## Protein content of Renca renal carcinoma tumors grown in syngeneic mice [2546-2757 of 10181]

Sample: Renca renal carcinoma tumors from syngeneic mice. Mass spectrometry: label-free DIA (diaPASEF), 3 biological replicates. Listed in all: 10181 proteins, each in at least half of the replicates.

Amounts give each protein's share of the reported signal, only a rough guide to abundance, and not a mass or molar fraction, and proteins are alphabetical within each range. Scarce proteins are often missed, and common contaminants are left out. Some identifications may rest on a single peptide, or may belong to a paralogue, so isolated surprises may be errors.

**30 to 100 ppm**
Aarsd1 (Alanyl-tRNA editing protein Aarsd1); Abcb8 (Mitochondrial potassium channel ATP-binding subunit); Abcf3 (ATP-binding cassette sub-family F member 3); Abi1 (Abl interactor 1); Acox2 (Peroxisomal acyl-coenzyme A oxidase 2); Acox3 (Peroxisomal acyl-coenzyme A oxidase 3); Acy1 (Aminoacylase-1); Adamts16 (A disintegrin and metalloproteinase with thrombospondin motifs 16); Adss1 (Adenylosuccinate synthetase isozyme 1); Agpat2 (1-acyl-sn-glycerol-3-phosphate acyltransferase beta); Agpat3 (1-acyl-sn-glycerol-3-phosphate acyltransferase gamma); Akr1b7 (Aldo-keto reductase family 1 member B7); Akr1c13 (Aldo-keto reductase family 1 member C13).
Alg8 (Dolichyl pyrophosphate Glc1Man9GlcNAc2 alpha-1,3-glucosyltransferase); Amdhd2 (N-acetylglucosamine-6-phosphate deacetylase); Amfr (E3 ubiquitin-protein ligase AMFR); Ankh (Mineralization regulator ANKH); Anks1a (Ankyrin repeat and SAM domain-containing protein 1A); Antxr2 (Anthrax toxin receptor 2); Appl1 (DCC-interacting protein 13-alpha); Bckdha (2-oxoisovalerate dehydrogenase subunit alpha, mitochondrial); Birc6 (Dual E2 ubiquitin-conjugating enzyme/E3 ubiquitin-protein ligase BIRC6); Blmh (Bleomycin hydrolase); Bnip1 (Vesicle transport protein SEC20); C1qb (Complement C1q subcomponent subunit B); C1qc (Complement C1q subcomponent subunit C).
Ca5b (Carbonic anhydrase 5B, mitochondrial); Cab39 (Calcium-binding protein 39); Ccdc93 (Coiled-coil domain-containing protein 93); Cdkn2a (Cyclin-dependent kinase inhibitor 2A); Cenpa (Histone H3-like centromeric protein A); Chd4 (Chromodomain-helicase-DNA-binding protein 4); Chmp2b (Charged multivesicular body protein 2b); Cnot10 (CCR4-NOT transcription complex subunit 10); Commd5 (COMM domain-containing protein 5); Cops7b (COP9 signalosome complex subunit 7b); Cpsf2 (Cleavage and polyadenylation specificity factor subunit 2); Crip2 (Cysteine-rich protein 2); Crtap (Cartilage-associated protein).
Cul5 (Cullin-5); Cuta (Protein CutA); Cyba (Cytochrome b-245 light chain); Dars2 (Aspartate--tRNA ligase, mitochondrial); Def6 (Differentially expressed in FDCP 6); Derl2 (Derlin-2); Dis3 (Exosome complex exonuclease RRP44); Dnah3 (Dynein axonemal heavy chain 3); Dnajb4 (DnaJ homolog subfamily B member 4); Dnajc7 (DnaJ homolog subfamily C member 7); Drg1 (Developmentally-regulated GTP-binding protein 1); Dusp3 (Dual specificity protein phosphatase 3); Ecsit (Evolutionarily conserved signaling intermediate in Toll pathway, mitochondrial).
Eea1 (Early endosome antigen 1); Eif2ak2 (Interferon-induced, double-stranded RNA-activated protein kinase); Eng (Endoglin); Eps15 (Epidermal growth factor receptor substrate 15); Exoc4 (Exocyst complex component 4); Exosc2 (Exosome complex component RRP4); Fam234a (Protein FAM234A); Fbxo22 (F-box only protein 22); Fermt1 (Fermitin family homolog 1); Gabarapl2 (Gamma-aminobutyric acid receptor-associated protein-like 2); Gak (Cyclin-G-associated kinase); Gapvd1 (GTPase-activating protein and VPS9 domain-containing protein 1); Gltp (Glycolipid transfer protein).
Gmpr2 (GMP reductase 2); Gnb3 (Guanine nucleotide-binding protein G(I)/G(S)/G(T) subunit beta-3); Golph3 (Golgi phosphoprotein 3); Gpt (Alanine aminotransferase 1); Grwd1 (Glutamate-rich WD repeat-containing protein 1); Gsta2 (Glutathione S-transferase A2); Gsto1 (Glutathione S-transferase omega-1); Gstt3 (Glutathione S-transferase theta-3); Gtpbp4 (GTP-binding protein 4); H2-Q8 (H-2 class I histocompatibility antigen, Q8 alpha chain); Hip1 (Huntingtin-interacting protein 1); Hnrnpul1 (Heterogeneous nuclear ribonucleoprotein U-like protein 1); Ift74 (Intraflagellar transport protein 74 homolog).
Igbp1 (Immunoglobulin-binding protein 1); Ik (Protein Red); Inf2 (Inverted formin-2); Isoc2a (Isochorismatase domain-containing protein 2A); Itga1 (Integrin alpha-1); Itih2 (Inter-alpha-trypsin inhibitor heavy chain H2); Iws1 (Protein IWS1 homolog); Jak1 (Tyrosine-protein kinase JAK1); Jtb (Protein JTB); Kifc1 (Kinesin-like protein KIFC1); Ktn1 (Kinectin); Lgals3bp (Galectin-3-binding protein); Lrrc20 (Leucine-rich repeat-containing protein 20).
Lrrc40 (Leucine-rich repeat-containing protein 40); Lrrc8d (Volume-regulated anion channel subunit LRRC8D); Lrrfip1 (Leucine-rich repeat flightless-interacting protein 1); Marcks (Myristoylated alanine-rich C-kinase substrate); Mrpl11 (Large ribosomal subunit protein uL11m); Mrpl15 (Large ribosomal subunit protein uL15m); Mrpl19 (Large ribosomal subunit protein bL19m); Mrpl49 (Large ribosomal subunit protein mL49); Mrps2 (Small ribosomal subunit protein uS2m); Mrps21 (Small ribosomal subunit protein bS21m); Mrps31 (Small ribosomal subunit protein mS31); Msi2 (RNA-binding protein Musashi homolog 2); Msmo1 (Methylsterol monooxygenase 1).
Mtrex (Exosome RNA helicase MTR4); Nadk2 (NAD kinase 2, mitochondrial); Ndufaf1 (Complex I intermediate-associated protein 30, mitochondrial); Nid1 (Nidogen-1); Nip7 (60S ribosome subunit biogenesis protein NIP7 homolog); Nipsnap2 (Protein NipSnap homolog 2); Nit1 (Deaminated glutathione amidase); Noc3l (Nucleolar complex protein 3 homolog); Notch2 (Neurogenic locus notch homolog protein 2); Nrm (Nurim); Nup107 (Nuclear pore complex protein Nup107); Nup54 (Nuclear pore complex protein Nup54); Oas1a (2'-5'-oligoadenylate synthase 1A).
Oasl1 (2'-5'-oligoadenylate synthase-like protein 1); Ormdl2 (ORM1-like protein 2); Osbpl11 (Oxysterol-binding protein-related protein 11); Ostf1 (Osteoclast-stimulating factor 1); Oxa1l (Mitochondrial inner membrane protein OXA1L); Oxsm (3-oxoacyl-[acyl-carrier-protein] synthase, mitochondrial); P01631 (Ig kappa chain V-II region 26-10); P3h2 (Prolyl 3-hydroxylase 2); Papss1 (Bifunctional 3'-phosphoadenosine 5'-phosphosulfate synthase 1); Parn (Poly(A)-specific ribonuclease PARN); Pawr (PRKC apoptosis WT1 regulator protein); Pcyox1l (Prenylcysteine oxidase 1-like); Pcyt1a (Choline-phosphate cytidylyltransferase A).
Pdcl3 (Phosducin-like protein 3); Pex11b (Peroxisomal membrane protein 11B); Pfas (Phosphoribosylformylglycinamidine synthase); Pgam5 (Serine/threonine-protein phosphatase PGAM5, mitochondrial); Pgm2 (Phosphopentomutase); Pitpnm1 (Membrane-associated phosphatidylinositol transfer protein 1); Plbd2 (Putative phospholipase B-like 2); Polr2b (DNA-directed RNA polymerase II subunit RPB2); Polr2h (DNA-directed RNA polymerases I, II, and III subunit RPABC3); Pom121 (Nuclear envelope pore membrane protein POM 121); Ppfibp1 (Liprin-beta-1); Ppic (Peptidyl-prolyl cis-trans isomerase C); Ppih (Peptidyl-prolyl cis-trans isomerase H).
Ppox (Protoporphyrinogen oxidase); Ppp1r21 (Protein phosphatase 1 regulatory subunit 21); Prickle1 (Prickle-like protein 1); Prtn3 (Myeloblastin); Psmb7 (Proteasome subunit beta type-7); Psmg1 (Proteasome assembly chaperone 1); Ptges2 (Prostaglandin E synthase 2); Pum2 (Pumilio homolog 2); Q6PIU9 (Uncharacterized protein FLJ45252 homolog); Rab3gap1 (Rab3 GTPase-activating protein catalytic subunit); Rabep2 (Rab GTPase-binding effector protein 2); Ranbp9 (Ran-binding protein 9); Rbm12 (RNA-binding protein 12).
Rbm15 (RNA-binding protein 15); Rbm17 (Splicing factor 45); Rela (Transcription factor p65); Rexo2 (Oligoribonuclease, mitochondrial); Ring1 (E3 ubiquitin-protein ligase RING1); Rmdn3 (Regulator of microtubule dynamics protein 3); Rnf121 (E3 ubiquitin ligase Rnf121); Rpf2 (Ribosome production factor 2 homolog); Scaf8 (SR-related and CTD-associated factor 8); Scamp2 (Secretory carrier-associated membrane protein 2); Sec14l2 (SEC14-like protein 2); Serpina6 (Corticosteroid-binding globulin); Sh2d3c (SH2 domain-containing protein 3C).
Sh3bp1 (SH3 domain-binding protein 1); Sirt2 (NAD-dependent protein deacetylase sirtuin-2); Slc27a4 (Long-chain fatty acid transport protein 4); Smarca2 (SWI/SNF-related matrix-associated actin-dependent regulator of chromatin subfamily A member 2); Smcr8 (Guanine nucleotide exchange protein SMCR8); Snapin (SNARE-associated protein Snapin); Snx4 (Sorting nexin-4); Snx7 (Sorting nexin-7); Spint2 (Kunitz-type protease inhibitor 2); Srp14 (Signal recognition particle 14 kDa protein); Srrm1 (Serine/arginine repetitive matrix protein 1); Stag2 (Cohesin subunit SA-2); Strn (Striatin).
Supv3l1 (ATP-dependent RNA helicase SUPV3L1, mitochondrial); Syne2 (Nesprin-2); Tax1bp3 (Tax1-binding protein 3); Thoc1 (THO complex subunit 1); Tmc4 (Voltage-gated chloride channel TMC4); Tmem160 (Transmembrane protein 160); Tmem167a (Protein kish-A); Tmem19 (Transmembrane protein 19); Tmx4 (Thioredoxin-related transmembrane protein 4); Tnks1bp1 (182 kDa tankyrase-1-binding protein); Tomm22 (Mitochondrial import receptor subunit TOM22 homolog); Top1mt (DNA topoisomerase I, mitochondrial); Trmt10c (tRNA methyltransferase 10 homolog C).
Trpv4 (Transient receptor potential cation channel subfamily V member 4); Tsfm (Elongation factor Ts, mitochondrial); Txn2 (Thioredoxin, mitochondrial); Ube2e3 (Ubiquitin-conjugating enzyme E2 E3); Ubl5 (Ubiquitin-like protein 5); Ubtf (Nucleolar transcription factor 1); Ubxn4 (UBX domain-containing protein 4); Uckl1 (Uridine-cytidine kinase-like 1); Vamp7 (Vesicle-associated membrane protein 7); Vps36 (Vacuolar protein-sorting-associated protein 36); Washc1 (WASH complex subunit 1); Wdr11 (WD repeat-containing protein 11); Wdr6 (tRNA (34-2'-O)-methyltransferase regulator WDR6).
Yars2 (Tyrosine--tRNA ligase, mitochondrial); Yipf4 (Protein YIPF4); Zfr (Zinc finger RNA-binding protein); Znfx1 (NFX1-type zinc finger-containing protein 1).